Scavenger receptor class F member 1 (SCARF1) in Homo sapiens

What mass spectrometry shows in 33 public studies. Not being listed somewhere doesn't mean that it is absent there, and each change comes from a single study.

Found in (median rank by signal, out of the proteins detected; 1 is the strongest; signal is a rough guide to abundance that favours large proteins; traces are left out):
  blood platelets	#1300 of 3700 (2 studies, 1100 to 1500)
  platelets	#1400 of 3500 (4 studies, 1200 to 2100)
  endothelial colony forming cells	#2600 of 8300 (1 study)
  lung endothelial cells	#3200 of 8500 (1 study)
  HUVEC	#3100 of 7500 (4 studies, 2500 to 5100)
  blood outgrowth endothelial cells	#3200 of 8300 (1 study)
  brain endothelial cells	#3400 of 8500 (1 study)
  aortic endothelial cells	#3600 of 8600 (1 study)
  cardiac endothelial cells	#3700 of 8400 (1 study)
  kidney endothelial cells	#3800 of 8500 (1 study)
  liver endothelial cells	#4000 of 8400 (1 study)
  iPSC-derived endothelial cells	#3600 of 6700 (1 study)
  lung microvascular endothelial cells	#3000 of 4600 (1 study)
  brain microvascular endothelial cells	#3900 of 6500 (2 studies, 2800 to 4900)
  umbilical vein endothelial cells	#3700 of 6200 (2 studies, 3100 to 4400)
  KBM-7 cells	#4300 of 7500 (1 study)
  peripheral blood mononuclear cells	#4100 of 6500 (2 studies, 3900 to 4300)
  dermal microvascular endothelial cells	#4200 of 6500 (1 study)
  liver sinusoidal endothelial cells	#4400 of 6800 (1 study)
  lentoid bodies	#5700 of 8700 (1 study)

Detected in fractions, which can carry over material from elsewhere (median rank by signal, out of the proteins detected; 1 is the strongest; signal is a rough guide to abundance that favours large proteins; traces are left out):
  TOM-1 cells, cell surface	#220 of 2300 (1 study)
  BV-173 cells, cell surface	#310 of 2500 (1 study)
  REH cells, cell surface	#300 of 2300 (1 study)
  B-ALL cell lines, cell surface	#220 of 750 (1 study)
  SEM cells, cell surface	#410 of 2400 (1 study)
  SUP-B15 cells, cell surface	#520 of 2300 (1 study)

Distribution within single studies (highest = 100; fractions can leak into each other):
  TOM-1 cells cell surface 100, REH cells cell surface 63, BV-173 cells cell surface 50, SEM cells cell surface 43, down to BEL-1 cells cell surface 3
  MHH-CALL-4 cells 100, SUP-B15 cells 86, COG-LL-394h cells 82, MHH-CALL-2 cells 73, down to Jurkat cells 14
  induced pluripotent stem cells 100, HUVEC 27, iPSC-derived endothelial cells 9

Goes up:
  EBV infection (4 days) vs uninfected [primary B cells isolated from human peripheral blood and cultured]: 5.3× (n=3)
  EBV infection (7 days) vs uninfected [primary B cells isolated from human peripheral blood and cultured]: 12× (n=3)
  EBV infection (14 days) vs uninfected [primary B cells isolated from human peripheral blood and cultured]: 12× (n=3)
  EBV infection (28 days) vs uninfected [primary B cells isolated from human peripheral blood and cultured]: 7.5× (n=3)
  1% O2 vs 20% O2 for 7 days [primary human coronary artery endothelial cells cultured for 7 days]: 1.6× (n=5)
  Torin vs DMSO [cultured human cells (FamC set)]: 1.4× (n=4)
  CAF-induced MDSC vs immature dendritic cells [monocyte-derived myeloid cells from healthy human blood donors]: quantified only in CAF-induced MDSC (n=3)
  DOT1L inhibitor plus EZH2 inhibitor vs DMSO [human OCI-Ly8 diffuse large B cell lymphoma cells]: quantified only in Combination (n=4)
  CTCF degradation by IAA (24 h) vs untreated [human SEM B-cell acute lymphoblastic leukemia cells carrying an auxin-inducible degron on CTCF]: 1.7× (n=3)
  CTCF degradation by IAA (48 h) vs untreated [human SEM B-cell acute lymphoblastic leukemia cells carrying an auxin-inducible degron on CTCF]: 2× (n=3)
  DOT1L inhibitor vs DMSO [human SU-DHL-6 diffuse large B cell lymphoma cells]: 1.5× (n=4)
  EZH2 inhibitor vs DMSO [human SU-DHL-6 diffuse large B cell lymphoma cells]: 1.5× (n=4)
  DOT1L inhibitor plus EZH2 inhibitor vs DMSO [human SU-DHL-6 diffuse large B cell lymphoma cells]: 1.8× (n=4)

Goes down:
  iPSC-derived endothelial cells (day 21) vs undifferentiated iPSCs [human iPSC-derived endothelial cells vs human induced pluripotent stem cells]: 9.5× (n=3)
  metformin vs no metformin, both with IFN-gamma [human monocyte-derived macrophages]: 1.6× (n=8)
  extracellular ORF8 (12 h) vs mock [human monocyte-derived M1 macrophages (M-CSF differentiated, then LPS and IFN-γ for 2 days)]: 1.8× (n=3)

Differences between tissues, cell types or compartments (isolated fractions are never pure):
  HUVECs vs iPSCs [Homo sapiens]: 3.7× lower (n=3)

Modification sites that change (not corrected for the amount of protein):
  S589 phosphorylation (Q14162): CRP-XL (10 µg/ml, 5 min) vs resting [washed blood platelets from healthy adult volunteers]: 1.4× higher (n=5)
  S714 phosphorylation (Q14162): SCF (8 min) vs untreated [human skin-derived mast cells cultured from skin]: 2.3× lower (n=3)
  S714 phosphorylation (Q14162): SCF (8 min) vs untreated [human skin-derived mast cells cultured from foreskin tissue]: 2.3× lower (n=3)
  S753 phosphorylation (Q14162): CRP-XL (10 µg/ml, 5 min) vs resting [washed blood platelets from healthy adult volunteers]: 1.8× lower (n=5)
  S753 phosphorylation (Q14162): SCF (30 min) vs untreated [human skin-derived mast cells cultured from skin]: 3.5× lower (n=3)
  S753 phosphorylation (Q14162): SCF (30 min) vs untreated [human skin-derived mast cells cultured from foreskin tissue]: 3.5× lower (n=3)
  Y692 phosphotyrosine (Q14162): CRP-XL (10 µg/ml, 5 min) vs resting [washed blood platelets from healthy adult volunteers]: 3× higher (n=5)
  Y818 phosphotyrosine (Q14162): CRP-XL (10 µg/ml, 5 min) vs resting [washed blood platelets from healthy adult volunteers]: 2.1× higher (n=5)